Title: NLGN4Y – Neuroligin-4, Y-linked in Homo sapiens [Q8NFZ3]

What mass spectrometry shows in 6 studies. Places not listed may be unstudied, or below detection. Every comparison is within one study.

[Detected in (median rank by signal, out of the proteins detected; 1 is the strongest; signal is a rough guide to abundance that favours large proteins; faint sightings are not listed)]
temporal cortex	#2100 of 5300 (1 study)
iPSC-derived cardiomyocytes	#3200 of 11000 (1 study)
embryoid bodies	#3600 of 9500 (1 study)
lentoid bodies	#4100 of 8700 (1 study)
induced neurons	#4000 of 7600 (1 study)

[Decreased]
human iPSC-derived cells carrying doxycycline-inducible NGN2, cultured feeder-free; day 7 of neuronal induction vs undifferentiated iPSCs: 2.6-fold (n=3)
human iPSC-derived cells carrying doxycycline-inducible NGN2, cultured feeder-free; day 14 of neuronal induction vs undifferentiated iPSCs: 1.7-fold (n=3)
human KOLF2.1J iPSCs differentiated into neurons in culture; day 3 of neuronal differentiation vs undifferentiated iPSCs: quantified only in day 0 (n=5)